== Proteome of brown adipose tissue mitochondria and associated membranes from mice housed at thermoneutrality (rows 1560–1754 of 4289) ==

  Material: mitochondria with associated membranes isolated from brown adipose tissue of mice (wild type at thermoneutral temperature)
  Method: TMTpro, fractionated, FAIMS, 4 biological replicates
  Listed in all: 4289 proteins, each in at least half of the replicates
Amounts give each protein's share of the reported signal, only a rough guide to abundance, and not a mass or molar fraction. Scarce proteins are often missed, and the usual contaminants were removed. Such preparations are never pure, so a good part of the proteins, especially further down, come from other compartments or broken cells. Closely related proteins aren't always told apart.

{"rank": 1560, "gene": "Map4", "protein": "Microtubule-associated protein 4", "amount (ppm)": 120, "annotated_in": "cytoplasm and cytoskeleton"}
{"rank": 1561, "gene": "Sub1", "protein": "Activated RNA polymerase II transcriptional coactivator p15", "amount (ppm)": 120, "annotated_in": "nucleus"}
{"rank": 1562, "gene": "Clic4", "protein": "Chloride intracellular channel protein 4", "amount (ppm)": 120, "annotated_in": "cytoplasm and cytoskeleton"}
{"rank": 1563, "gene": "Micos10", "protein": "MICOS complex subunit Mic10", "amount (ppm)": 120, "annotated_in": "mitochondrion"}
{"rank": 1564, "gene": "Lpin1", "protein": "Phosphatidate phosphatase LPIN1", "amount (ppm)": 120, "annotated_in": "mitochondrion and cytoplasm"}
{"rank": 1565, "gene": "Cgnl1", "protein": "Cingulin-like protein 1", "amount (ppm)": 120, "annotated_in": "cell junction and tight junction"}
{"rank": 1566, "gene": "Abhd5", "protein": "1-acylglycerol-3-phosphate O-acyltransferase ABHD5", "amount (ppm)": 120, "annotated_in": "cytoplasm and lipid droplet"}
{"rank": 1567, "gene": "Pcbd1", "protein": "Pterin-4-alpha-carbinolamine dehydratase", "amount (ppm)": 120, "annotated_in": "cytoplasm and nucleus"}
{"rank": 1568, "gene": "Emc2", "protein": "ER membrane protein complex subunit 2", "amount (ppm)": 120, "annotated_in": "endoplasmic reticulum"}
{"rank": 1569, "gene": "Ddx6", "protein": "Probable ATP-dependent RNA helicase DDX6", "amount (ppm)": 120, "annotated_in": "cytoplasm and p-body"}
{"rank": 1570, "gene": "Gstp1", "protein": "Glutathione S-transferase P 1", "amount (ppm)": 120, "annotated_in": "cytoplasm and mitochondrion"}
{"rank": 1571, "gene": "Eif3g", "protein": "Eukaryotic translation initiation factor 3 subunit G", "amount (ppm)": 120, "annotated_in": "cytoplasm and nucleus"}
{"rank": 1572, "gene": "Wasf2", "protein": "Actin-binding protein WASF2", "amount (ppm)": 120, "annotated_in": "cytoplasm and cytoskeleton"}
{"rank": 1573, "gene": "Upf1", "protein": "Regulator of nonsense transcripts 1", "amount (ppm)": 120, "annotated_in": "cytoplasm and p-body"}
{"rank": 1574, "gene": "H3-3a", "protein": "Histone H3.3", "amount (ppm)": 120, "annotated_in": "nucleus and chromosome"}
{"rank": 1575, "gene": "Qars1", "protein": "Glutamine--tRNA ligase", "amount (ppm)": 110, "annotated_in": "cytoplasm and cytosol"}
{"rank": 1576, "gene": "Slc3a2", "protein": "Amino acid transporter heavy chain SLC3A2", "amount (ppm)": 110, "annotated_in": "apical cell membrane and cell membrane"}
{"rank": 1577, "gene": "H2az1", "protein": "Histone H2A.Z", "amount (ppm)": 110, "annotated_in": "nucleus and chromosome"}
{"rank": 1578, "gene": "Cacybp", "protein": "Calcyclin-binding protein", "amount (ppm)": 110, "annotated_in": "nucleus and cytoplasm"}
{"rank": 1579, "gene": "Rpl37", "protein": "Large ribosomal subunit protein eL37", "amount (ppm)": 110, "annotated_in": "cytoplasm"}
{"rank": 1580, "gene": "Rab3a", "protein": "Ras-related protein Rab-3A", "amount (ppm)": 110, "annotated_in": "cytoplasm and cytosol"}
{"rank": 1581, "gene": "Atp5mg", "protein": "ATP synthase F(0) complex subunit g, mitochondrial", "amount (ppm)": 110, "annotated_in": "mitochondrion"}
{"rank": 1582, "gene": "Rpl38", "protein": "Large ribosomal subunit protein eL38", "amount (ppm)": 110, "annotated_in": "cytoplasm"}
{"rank": 1583, "gene": "Mesd", "protein": "LRP chaperone MESD", "amount (ppm)": 110, "annotated_in": "endoplasmic reticulum"}
{"rank": 1584, "gene": "Mta2", "protein": "Metastasis-associated protein MTA2", "amount (ppm)": 110, "annotated_in": "nucleus"}
{"rank": 1585, "gene": "Pfkm", "protein": "ATP-dependent 6-phosphofructokinase, muscle type", "amount (ppm)": 110, "annotated_in": "cytoplasm and cell projection"}
{"rank": 1586, "gene": "Nmt1", "protein": "Glycylpeptide N-tetradecanoyltransferase 1", "amount (ppm)": 110, "annotated_in": "cytoplasm and cytosol"}
{"rank": 1587, "gene": "Glo1", "protein": "Lactoylglutathione lyase", "amount (ppm)": 110, "annotated_in": ""}
{"rank": 1588, "gene": "Arfgef2", "protein": "Brefeldin A-inhibited guanine nucleotide-exchange protein 2", "amount (ppm)": 110, "annotated_in": "cytoplasm and membrane"}
{"rank": 1589, "gene": "Zmpste24", "protein": "CAAX prenyl protease 1 homolog", "amount (ppm)": 110, "annotated_in": "endoplasmic reticulum and nucleus"}
{"rank": 1590, "gene": "Cnn3", "protein": "Calponin-3", "amount (ppm)": 110, "annotated_in": ""}
{"rank": 1591, "gene": "Recql", "protein": "ATP-dependent DNA helicase Q1", "amount (ppm)": 110, "annotated_in": "nucleus"}
{"rank": 1592, "gene": "Cbr2", "protein": "Carbonyl reductase [NADPH] 2", "amount (ppm)": 110, "annotated_in": "mitochondrion"}
{"rank": 1593, "gene": "Tpt1", "protein": "Translationally-controlled tumor protein", "amount (ppm)": 110, "annotated_in": "cytoplasm"}
{"rank": 1594, "gene": "Skp1", "protein": "S-phase kinase-associated protein 1", "amount (ppm)": 110, "annotated_in": ""}
{"rank": 1595, "gene": "Elavl1", "protein": "ELAV-like protein 1", "amount (ppm)": 110, "annotated_in": "cytoplasm and nucleus"}
{"rank": 1596, "gene": "Vps11", "protein": "Vacuolar protein sorting-associated protein 11 homolog", "amount (ppm)": 110, "annotated_in": "late endosome membrane and lysosome"}
{"rank": 1597, "gene": "Vps4b", "protein": "Vacuolar protein sorting-associated protein 4B", "amount (ppm)": 110, "annotated_in": "late endosome membrane"}
{"rank": 1598, "gene": "Ndufa11", "protein": "NADH dehydrogenase [ubiquinone] 1 alpha subcomplex subunit 11", "amount (ppm)": 110, "annotated_in": "mitochondrion"}
{"rank": 1599, "gene": "Mars1", "protein": "Methionine--tRNA ligase, cytoplasmic", "amount (ppm)": 110, "annotated_in": "cytoplasm and cytosol"}
{"rank": 1600, "gene": "Hscb", "protein": "Isoform of Q8K3A0, Iron-sulfur cluster co-chaperone protein HscB", "amount (ppm)": 110, "annotated_in": ""}
{"rank": 1601, "gene": "Pals2", "protein": "Protein PALS2", "amount (ppm)": 110, "annotated_in": "membrane"}
{"rank": 1602, "gene": "Ighm", "protein": "Immunoglobulin heavy constant mu", "amount (ppm)": 110, "annotated_in": "secreted and cell membrane"}
{"rank": 1603, "gene": "Pcnx2", "protein": "Pecanex-like protein 2", "amount (ppm)": 110, "annotated_in": "membrane"}
{"rank": 1604, "gene": "Cad", "protein": "Multifunctional protein CAD", "amount (ppm)": 110, "annotated_in": "cytoplasm and nucleus"}
{"rank": 1605, "gene": "Mff", "protein": "Mitochondrial fission factor", "amount (ppm)": 110, "annotated_in": "mitochondrion and peroxisome"}
{"rank": 1606, "gene": "Anp32a", "protein": "Acidic leucine-rich nuclear phosphoprotein 32 family member A", "amount (ppm)": 110, "annotated_in": "nucleus and cytoplasm"}
{"rank": 1607, "gene": "Bag6", "protein": "Large proline-rich protein BAG6", "amount (ppm)": 110, "annotated_in": "cytoplasm and cytosol"}
{"rank": 1608, "gene": "Ftsj3", "protein": "pre-rRNA 2'-O-ribose RNA methyltransferase FTSJ3", "amount (ppm)": 110, "annotated_in": "nucleus and nucleolus"}
{"rank": 1609, "gene": "Gja1", "protein": "Gap junction alpha-1 protein", "amount (ppm)": 110, "annotated_in": "cell membrane and cell junction"}
{"rank": 1610, "gene": "Usp7", "protein": "Ubiquitin carboxyl-terminal hydrolase 7", "amount (ppm)": 110, "annotated_in": "nucleus and cytoplasm"}
{"rank": 1611, "gene": "Fis1", "protein": "Mitochondrial fission 1 protein", "amount (ppm)": 110, "annotated_in": "mitochondrion and peroxisome"}
{"rank": 1612, "gene": "Ctbp2", "protein": "C-terminal-binding protein 2", "amount (ppm)": 110, "annotated_in": "nucleus and synapse"}
{"rank": 1613, "gene": "Mtif3", "protein": "Translation initiation factor IF-3, mitochondrial", "amount (ppm)": 110, "annotated_in": "mitochondrion"}
{"rank": 1614, "gene": "Iars1", "protein": "Isoleucine--tRNA ligase, cytoplasmic", "amount (ppm)": 110, "annotated_in": "cytoplasm and cytosol"}
{"rank": 1615, "gene": "Sec61b", "protein": "Protein transport protein Sec61 subunit beta", "amount (ppm)": 110, "annotated_in": "endoplasmic reticulum"}
{"rank": 1616, "gene": "Lyplal1", "protein": "Lysophospholipase-like protein 1", "amount (ppm)": 110, "annotated_in": "cytoplasm and cytosol"}
{"rank": 1617, "gene": "Abhd12", "protein": "Lysophosphatidylserine lipase ABHD12", "amount (ppm)": 110, "annotated_in": "endoplasmic reticulum and mitochondrion"}
{"rank": 1618, "gene": "Cdh13", "protein": "Cadherin-13", "amount (ppm)": 110, "annotated_in": "cell membrane and cytoplasm"}
{"rank": 1619, "gene": "Tmem43", "protein": "Transmembrane protein 43", "amount (ppm)": 110, "annotated_in": "endoplasmic reticulum and nucleus"}
{"rank": 1620, "gene": "Nploc4", "protein": "Nuclear protein localization protein 4 homolog", "amount (ppm)": 110, "annotated_in": "cytoplasm and cytosol"}
{"rank": 1621, "gene": "Hmgn2", "protein": "Non-histone chromosomal protein HMG-17", "amount (ppm)": 110, "annotated_in": "nucleus and cytoplasm"}
{"rank": 1622, "gene": "Tubb5", "protein": "Tubulin beta-5 chain", "amount (ppm)": 110, "annotated_in": "cytoplasm and cytoskeleton"}
{"rank": 1623, "gene": "Rbm25", "protein": "RNA-binding protein 25", "amount (ppm)": 110, "annotated_in": "nucleus and cytoplasm"}
{"rank": 1624, "gene": "Stmn1", "protein": "Stathmin", "amount (ppm)": 110, "annotated_in": "cytoplasm and cytoskeleton"}
{"rank": 1625, "gene": "G3bp1", "protein": "Ras GTPase-activating protein-binding protein 1", "amount (ppm)": 110, "annotated_in": "cytoplasm and cytosol"}
{"rank": 1626, "gene": "Tes", "protein": "Isoform of P47226, Testin", "amount (ppm)": 110, "annotated_in": ""}
{"rank": 1627, "gene": "Gbe1", "protein": "1,4-alpha-glucan-branching enzyme", "amount (ppm)": 110, "annotated_in": ""}
{"rank": 1628, "gene": "Tefm", "protein": "Transcription elongation factor, mitochondrial", "amount (ppm)": 110, "annotated_in": "mitochondrion"}
{"rank": 1629, "gene": "Tagln2", "protein": "Transgelin-2", "amount (ppm)": 110, "annotated_in": ""}
{"rank": 1630, "gene": "Naca", "protein": "Nascent polypeptide-associated complex subunit alpha, muscle-specific form", "amount (ppm)": 110, "annotated_in": "cytoplasm and nucleus"}
{"rank": 1631, "gene": "Gng12", "protein": "Guanine nucleotide-binding protein G(I)/G(S)/G(O) subunit gamma-12", "amount (ppm)": 110, "annotated_in": "cell membrane"}
{"rank": 1632, "gene": "Txnrd1", "protein": "Thioredoxin reductase 1, cytoplasmic", "amount (ppm)": 110, "annotated_in": "cytoplasm"}
{"rank": 1633, "gene": "Prkar1a", "protein": "cAMP-dependent protein kinase type I-alpha regulatory subunit", "amount (ppm)": 110, "annotated_in": "cell membrane"}
{"rank": 1634, "gene": "Stxbp3", "protein": "Syntaxin-binding protein 3", "amount (ppm)": 110, "annotated_in": "cytoplasm and cytosol"}
{"rank": 1635, "gene": "Ptpn11", "protein": "Tyrosine-protein phosphatase non-receptor type 11", "amount (ppm)": 110, "annotated_in": "cytoplasm"}
{"rank": 1636, "gene": "Eif3j2", "protein": "Eukaryotic translation initiation factor 3 subunit J-B", "amount (ppm)": 110, "annotated_in": "cytoplasm"}
{"rank": 1637, "gene": "Ecpas", "protein": "Proteasome adapter and scaffold protein ECM29", "amount (ppm)": 110, "annotated_in": "endoplasmic reticulum and endosome"}
{"rank": 1638, "gene": "Mrps17", "protein": "Small ribosomal subunit protein uS17m", "amount (ppm)": 110, "annotated_in": "mitochondrion"}
{"rank": 1639, "gene": "Cr1l", "protein": "Complement component receptor 1-like protein", "amount (ppm)": 110, "annotated_in": "membrane"}
{"rank": 1640, "gene": "Mrpl18", "protein": "Large ribosomal subunit protein uL18m", "amount (ppm)": 110, "annotated_in": "mitochondrion"}
{"rank": 1641, "gene": "Sec62", "protein": "Translocation protein SEC62", "amount (ppm)": 110, "annotated_in": "endoplasmic reticulum"}
{"rank": 1642, "gene": "Tmem11", "protein": "Transmembrane protein 11, mitochondrial", "amount (ppm)": 110, "annotated_in": "mitochondrion"}
{"rank": 1643, "gene": "Rpl36", "protein": "Large ribosomal subunit protein eL36", "amount (ppm)": 110, "annotated_in": "cytoplasm and cytosol"}
{"rank": 1644, "gene": "mt-Nd2", "protein": "NADH-ubiquinone oxidoreductase chain 2", "amount (ppm)": 110, "annotated_in": "mitochondrion"}
{"rank": 1645, "gene": "Ppp2cb", "protein": "Serine/threonine-protein phosphatase 2A catalytic subunit beta isoform", "amount (ppm)": 110, "annotated_in": "cytoplasm and nucleus"}
{"rank": 1646, "gene": "Ttr", "protein": "Transthyretin", "amount (ppm)": 110, "annotated_in": "secreted"}
{"rank": 1647, "gene": "Uqcc3", "protein": "Ubiquinol-cytochrome-c reductase complex assembly factor 3", "amount (ppm)": 110, "annotated_in": "mitochondrion"}
{"rank": 1648, "gene": "Ptpn1", "protein": "Tyrosine-protein phosphatase non-receptor type 1", "amount (ppm)": 110, "annotated_in": "endoplasmic reticulum"}
{"rank": 1649, "gene": "Gc", "protein": "Vitamin D-binding protein", "amount (ppm)": 110, "annotated_in": "secreted"}
{"rank": 1650, "gene": "Cald1", "protein": "Caldesmon 1", "amount (ppm)": 110, "annotated_in": ""}
{"rank": 1651, "gene": "Lin7c", "protein": "Protein lin-7 homolog C", "amount (ppm)": 110, "annotated_in": "cell membrane and basolateral cell membrane"}
{"rank": 1652, "gene": "Tmod3", "protein": "Tropomodulin-3", "amount (ppm)": 110, "annotated_in": "cytoplasm and cytoskeleton"}
{"rank": 1653, "gene": "Dut", "protein": "Deoxyuridine 5'-triphosphate nucleotidohydrolase", "amount (ppm)": 110, "annotated_in": "nucleus"}
{"rank": 1654, "gene": "Manf", "protein": "Mesencephalic astrocyte-derived neurotrophic factor", "amount (ppm)": 110, "annotated_in": "secreted and endoplasmic reticulum"}
{"rank": 1655, "gene": "St13", "protein": "Hsc70-interacting protein", "amount (ppm)": 110, "annotated_in": "cytoplasm"}
{"rank": 1656, "gene": "Rcn2", "protein": "Reticulocalbin-2", "amount (ppm)": 110, "annotated_in": "endoplasmic reticulum"}
{"rank": 1657, "gene": "Fmo5", "protein": "Flavin-containing monooxygenase 5", "amount (ppm)": 110, "annotated_in": "microsome membrane and endoplasmic reticulum"}
{"rank": 1658, "gene": "Pgrmc2", "protein": "Membrane-associated progesterone receptor component 2", "amount (ppm)": 110, "annotated_in": "membrane and nucleus"}
{"rank": 1659, "gene": "Slc25a10", "protein": "Mitochondrial dicarboxylate carrier", "amount (ppm)": 110, "annotated_in": "mitochondrion"}
{"rank": 1660, "gene": "Cd151", "protein": "CD151 antigen", "amount (ppm)": 110, "annotated_in": "cell membrane"}
{"rank": 1661, "gene": "Palmd", "protein": "Palmdelphin", "amount (ppm)": 110, "annotated_in": "cytoplasm and cell projection"}
{"rank": 1662, "gene": "Pcyt1a", "protein": "Choline-phosphate cytidylyltransferase A", "amount (ppm)": 110, "annotated_in": "cytoplasm and cytosol"}
{"rank": 1663, "gene": "Eif4g2", "protein": "Eukaryotic translation initiation factor 4 gamma 2", "amount (ppm)": 110, "annotated_in": ""}
{"rank": 1664, "gene": "Macroh2a2", "protein": "Core histone macro-H2A.2", "amount (ppm)": 110, "annotated_in": "nucleus and chromosome"}
{"rank": 1665, "gene": "Oxld1", "protein": "Oxidoreductase-like domain-containing protein 1", "amount (ppm)": 110, "annotated_in": ""}
{"rank": 1666, "gene": "Ppil1", "protein": "Peptidyl-prolyl cis-trans isomerase-like 1", "amount (ppm)": 110, "annotated_in": "nucleus"}
{"rank": 1667, "gene": "Crot", "protein": "Peroxisomal carnitine O-octanoyltransferase", "amount (ppm)": 110, "annotated_in": "peroxisome"}
{"rank": 1668, "gene": "Capza1", "protein": "F-actin-capping protein subunit alpha-1", "amount (ppm)": 110, "annotated_in": "cytoplasm and cytoskeleton"}
{"rank": 1669, "gene": "Q91V76", "protein": "Ester hydrolase C11orf54 homolog", "amount (ppm)": 100, "annotated_in": "nucleus and cytoplasm"}
{"rank": 1670, "gene": "Rcc2", "protein": "Protein RCC2", "amount (ppm)": 100, "annotated_in": "nucleus and nucleolus"}
{"rank": 1671, "gene": "Npc1", "protein": "NPC intracellular cholesterol transporter 1", "amount (ppm)": 100, "annotated_in": "late endosome membrane and lysosome"}
{"rank": 1672, "gene": "Retsat", "protein": "All-trans-retinol 13,14-reductase", "amount (ppm)": 100, "annotated_in": "endoplasmic reticulum"}
{"rank": 1673, "gene": "Hdgf", "protein": "Hepatoma-derived growth factor", "amount (ppm)": 100, "annotated_in": "nucleus and cytoplasm"}
{"rank": 1674, "gene": "Igf2r", "protein": "Cation-independent mannose-6-phosphate receptor", "amount (ppm)": 100, "annotated_in": "Golgi and endosome membrane"}
{"rank": 1675, "gene": "Ssr1", "protein": "Translocon-associated protein subunit alpha", "amount (ppm)": 100, "annotated_in": "endoplasmic reticulum"}
{"rank": 1676, "gene": "Tmpo", "protein": "Lamina-associated polypeptide 2, isoforms beta/delta/epsilon/gamma", "amount (ppm)": 100, "annotated_in": "nucleus and chromosome"}
{"rank": 1677, "gene": "Atic", "protein": "Bifunctional purine biosynthesis protein ATIC", "amount (ppm)": 100, "annotated_in": "cytoplasm and cytosol"}
{"rank": 1678, "gene": "Cacna2d1", "protein": "Voltage-dependent calcium channel subunit alpha-2/delta-1", "amount (ppm)": 100, "annotated_in": "membrane and cell membrane"}
{"rank": 1679, "gene": "Sod1", "protein": "Superoxide dismutase [Cu-Zn]", "amount (ppm)": 100, "annotated_in": "cytoplasm and nucleus"}
{"rank": 1680, "gene": "Tfg", "protein": "TFG protein", "amount (ppm)": 100, "annotated_in": ""}
{"rank": 1681, "gene": "Cygb", "protein": "Cytoglobin", "amount (ppm)": 100, "annotated_in": "cytoplasm and nucleus"}
{"rank": 1682, "gene": "Cd47", "protein": "Leukocyte surface antigen CD47", "amount (ppm)": 100, "annotated_in": "cell membrane"}
{"rank": 1683, "gene": "Rab5a", "protein": "Ras-related protein Rab-5A", "amount (ppm)": 100, "annotated_in": "cell membrane and early endosome membrane"}
{"rank": 1684, "gene": "Slc27a4", "protein": "Long-chain fatty acid transport protein 4", "amount (ppm)": 100, "annotated_in": "endoplasmic reticulum"}
{"rank": 1685, "gene": "Blvrb", "protein": "Flavin reductase (NADPH)", "amount (ppm)": 100, "annotated_in": "cytoplasm"}
{"rank": 1686, "gene": "Apeh", "protein": "Acylamino-acid-releasing enzyme", "amount (ppm)": 100, "annotated_in": "cytoplasm"}
{"rank": 1687, "gene": "Lmo7", "protein": "LIM domain only 7", "amount (ppm)": 100, "annotated_in": ""}
{"rank": 1688, "gene": "Mtrf1", "protein": "Peptide chain release factor 1, mitochondrial", "amount (ppm)": 100, "annotated_in": "mitochondrion"}
{"rank": 1689, "gene": "Pip4k2b", "protein": "Phosphatidylinositol 5-phosphate 4-kinase type-2 beta", "amount (ppm)": 100, "annotated_in": "endoplasmic reticulum and cell membrane"}
{"rank": 1690, "gene": "Pak2", "protein": "Serine/threonine-protein kinase PAK 2", "amount (ppm)": 100, "annotated_in": "cytoplasm and nucleus"}
{"rank": 1691, "gene": "Sco2", "protein": "Protein SCO2 homolog, mitochondrial", "amount (ppm)": 100, "annotated_in": "mitochondrion"}
{"rank": 1692, "gene": "Mapk3", "protein": "Mitogen-activated protein kinase 3", "amount (ppm)": 100, "annotated_in": "cytoplasm and nucleus"}
{"rank": 1693, "gene": "Mcts1", "protein": "Malignant T-cell-amplified sequence 1", "amount (ppm)": 100, "annotated_in": "cytoplasm"}
{"rank": 1694, "gene": "Eif3d", "protein": "Eukaryotic translation initiation factor 3 subunit D", "amount (ppm)": 100, "annotated_in": "cytoplasm"}
{"rank": 1695, "gene": "Psmb7", "protein": "Proteasome subunit beta type-7", "amount (ppm)": 100, "annotated_in": "cytoplasm and nucleus"}
{"rank": 1696, "gene": "Rpl19", "protein": "Large ribosomal subunit protein eL19", "amount (ppm)": 100, "annotated_in": "cytoplasm"}
{"rank": 1697, "gene": "Mrpl42", "protein": "Large ribosomal subunit protein mL42", "amount (ppm)": 100, "annotated_in": "mitochondrion"}
{"rank": 1698, "gene": "Ints3", "protein": "Integrator complex subunit 3", "amount (ppm)": 100, "annotated_in": "nucleus and cytoplasm"}
{"rank": 1699, "gene": "Sec61a1", "protein": "Protein transport protein Sec61 subunit alpha isoform 1", "amount (ppm)": 100, "annotated_in": "endoplasmic reticulum"}
{"rank": 1700, "gene": "Hpcal1", "protein": "Hippocalcin-like protein 1", "amount (ppm)": 100, "annotated_in": "membrane"}
{"rank": 1701, "gene": "Slc12a2", "protein": "Isoform of P55012, Solute carrier family 12 member 2", "amount (ppm)": 100, "annotated_in": ""}
{"rank": 1702, "gene": "Smim12", "protein": "Small integral membrane protein 12", "amount (ppm)": 100, "annotated_in": "membrane"}
{"rank": 1703, "gene": "Adcy6", "protein": "Adenylate cyclase type 6", "amount (ppm)": 100, "annotated_in": "cell membrane and cell projection"}
{"rank": 1704, "gene": "Add2", "protein": "Beta-adducin", "amount (ppm)": 100, "annotated_in": "cytoplasm and cytoskeleton"}
{"rank": 1705, "gene": "Ddx23", "protein": "RNA helicase", "amount (ppm)": 100, "annotated_in": ""}
{"rank": 1706, "gene": "Mcm4", "protein": "DNA replication licensing factor MCM4", "amount (ppm)": 100, "annotated_in": "nucleus and chromosome"}
{"rank": 1707, "gene": "Mgst3", "protein": "Glutathione S-transferase 3, mitochondrial", "amount (ppm)": 100, "annotated_in": "mitochondrion"}
{"rank": 1708, "gene": "Arl2", "protein": "ADP-ribosylation factor-like protein 2", "amount (ppm)": 100, "annotated_in": "mitochondrion and cytoplasm"}
{"rank": 1709, "gene": "Arsb", "protein": "Arylsulfatase B", "amount (ppm)": 100, "annotated_in": "lysosome and cell surface"}
{"rank": 1710, "gene": "Rras2", "protein": "Ras-related protein R-Ras2", "amount (ppm)": 100, "annotated_in": "cell membrane and Golgi"}
{"rank": 1711, "gene": "Araf", "protein": "Serine/threonine-protein kinase A-Raf", "amount (ppm)": 100, "annotated_in": ""}
{"rank": 1712, "gene": "Atp5pf", "protein": "ATP synthase peripheral stalk subunit F6, mitochondrial", "amount (ppm)": 100, "annotated_in": "mitochondrion"}
{"rank": 1713, "gene": "Tmem135", "protein": "Transmembrane protein 135", "amount (ppm)": 100, "annotated_in": "mitochondrion and peroxisome"}
{"rank": 1714, "gene": "Hm13", "protein": "Signal peptide peptidase", "amount (ppm)": 100, "annotated_in": "endoplasmic reticulum and membrane"}
{"rank": 1715, "gene": "Prkaa1", "protein": "5'-AMP-activated protein kinase catalytic subunit alpha-1", "amount (ppm)": 100, "annotated_in": "cytoplasm and nucleus"}
{"rank": 1716, "gene": "Usp10", "protein": "Ubiquitin carboxyl-terminal hydrolase 10", "amount (ppm)": 100, "annotated_in": "cytoplasm and nucleus"}
{"rank": 1717, "gene": "Psme2", "protein": "Proteasome activator complex subunit 2", "amount (ppm)": 100, "annotated_in": ""}
{"rank": 1718, "gene": "Dstn", "protein": "Destrin", "amount (ppm)": 100, "annotated_in": ""}
{"rank": 1719, "gene": "Cavin3", "protein": "Caveolae-associated protein 3", "amount (ppm)": 99, "annotated_in": "cytoplasm and cytosol"}
{"rank": 1720, "gene": "Tm9sf3", "protein": "Transmembrane 9 superfamily member 3", "amount (ppm)": 99, "annotated_in": "membrane"}
{"rank": 1721, "gene": "Muc16", "protein": "Mucin 16", "amount (ppm)": 99, "annotated_in": ""}
{"rank": 1722, "gene": "Ckb", "protein": "Creatine kinase B-type", "amount (ppm)": 99, "annotated_in": "cytoplasm and cytosol"}
{"rank": 1723, "gene": "Lrpap1", "protein": "Alpha-2-macroglobulin receptor-associated protein", "amount (ppm)": 99, "annotated_in": "rough endoplasmic reticulum lumen and endoplasmic reticulum"}
{"rank": 1724, "gene": "Acsm5", "protein": "Acyl-coenzyme A synthetase ACSM5, mitochondrial", "amount (ppm)": 99, "annotated_in": "mitochondrion"}
{"rank": 1725, "gene": "Cdv3", "protein": "Protein CDV3", "amount (ppm)": 99, "annotated_in": "cytoplasm"}
{"rank": 1726, "gene": "Psme3", "protein": "Proteasome activator complex subunit 3", "amount (ppm)": 99, "annotated_in": "nucleus and cytoplasm"}
{"rank": 1727, "gene": "Gcat", "protein": "2-amino-3-ketobutyrate coenzyme A ligase, mitochondrial", "amount (ppm)": 99, "annotated_in": "mitochondrion and nucleus"}
{"rank": 1728, "gene": "Syap1", "protein": "Synapse-associated protein 1", "amount (ppm)": 99, "annotated_in": "cytoplasm and perinuclear region"}
{"rank": 1729, "gene": "Mios", "protein": "GATOR2 complex protein MIOS", "amount (ppm)": 98, "annotated_in": "lysosome"}
{"rank": 1730, "gene": "Cstb", "protein": "Cystatin-B", "amount (ppm)": 98, "annotated_in": "cytoplasm"}
{"rank": 1731, "gene": "Niban1", "protein": "Protein Niban 1", "amount (ppm)": 98, "annotated_in": "cytoplasm and membrane"}
{"rank": 1732, "gene": "Acbd5", "protein": "Acyl-CoA-binding domain-containing protein 5", "amount (ppm)": 98, "annotated_in": "peroxisome"}
{"rank": 1733, "gene": "Agl", "protein": "4-alpha-glucanotransferase", "amount (ppm)": 98, "annotated_in": ""}
{"rank": 1734, "gene": "Dag1", "protein": "Dystroglycan 1", "amount (ppm)": 98, "annotated_in": "secreted and extracellular space"}
{"rank": 1735, "gene": "Ppie", "protein": "Peptidyl-prolyl cis-trans isomerase E", "amount (ppm)": 98, "annotated_in": "nucleus"}
{"rank": 1736, "gene": "Son", "protein": "Protein SON", "amount (ppm)": 98, "annotated_in": "nucleus"}
{"rank": 1737, "gene": "Usp14", "protein": "Ubiquitin carboxyl-terminal hydrolase 14", "amount (ppm)": 98, "annotated_in": "cytoplasm and cell membrane"}
{"rank": 1738, "gene": "Tfb2m", "protein": "Dimethyladenosine transferase 2, mitochondrial", "amount (ppm)": 98, "annotated_in": "mitochondrion"}
{"rank": 1739, "gene": "Golph3", "protein": "Golgi phosphoprotein 3", "amount (ppm)": 98, "annotated_in": "Golgi and mitochondrion"}
{"rank": 1740, "gene": "Cpne1", "protein": "Copine-1", "amount (ppm)": 98, "annotated_in": "nucleus and cytoplasm"}
{"rank": 1741, "gene": "Nudt5", "protein": "ADP-sugar pyrophosphatase", "amount (ppm)": 98, "annotated_in": "nucleus"}
{"rank": 1742, "gene": "Gaa", "protein": "Lysosomal alpha-glucosidase", "amount (ppm)": 97, "annotated_in": "lysosome"}
{"rank": 1743, "gene": "Colgalt1", "protein": "Procollagen galactosyltransferase 1", "amount (ppm)": 97, "annotated_in": "endoplasmic reticulum"}
{"rank": 1744, "gene": "Coa3", "protein": "Cytochrome c oxidase assembly factor 3 homolog, mitochondrial", "amount (ppm)": 97, "annotated_in": "mitochondrion"}
{"rank": 1745, "gene": "Myo9b", "protein": "Unconventional myosin-IXb", "amount (ppm)": 97, "annotated_in": "cytoplasm and cell cortex"}
{"rank": 1746, "gene": "Rer1", "protein": "Protein RER1", "amount (ppm)": 97, "annotated_in": "Golgi"}
{"rank": 1747, "gene": "Dpp7", "protein": "Dipeptidyl peptidase 2", "amount (ppm)": 97, "annotated_in": "lysosome and cytoplasmic vesicle"}
{"rank": 1748, "gene": "Arpc1b", "protein": "Actin-related protein 2/3 complex subunit 1B", "amount (ppm)": 97, "annotated_in": "cytoplasm and cytoskeleton"}
{"rank": 1749, "gene": "Ppp2r5a", "protein": "Serine/threonine-protein phosphatase 2A 56 kDa regulatory subunit alpha isoform", "amount (ppm)": 96, "annotated_in": "cytoplasm and nucleus"}
{"rank": 1750, "gene": "Col24a1", "protein": "Collagen alpha-1(XXIV) chain", "amount (ppm)": 96, "annotated_in": "secreted and extracellular space"}
{"rank": 1751, "gene": "Pgm2", "protein": "Phosphopentomutase", "amount (ppm)": 96, "annotated_in": "cytoplasm and cytosol"}
{"rank": 1752, "gene": "Irgm1", "protein": "Immunity-related GTPase family M protein 1", "amount (ppm)": 96, "annotated_in": "Golgi and cell membrane"}
{"rank": 1753, "gene": "Ephx1", "protein": "Epoxide hydrolase 1", "amount (ppm)": 96, "annotated_in": "microsome membrane and endoplasmic reticulum"}
{"rank": 1754, "gene": "Blmh", "protein": "Bleomycin hydrolase", "amount (ppm)": 96, "annotated_in": "cytoplasm and cytoplasmic granule"}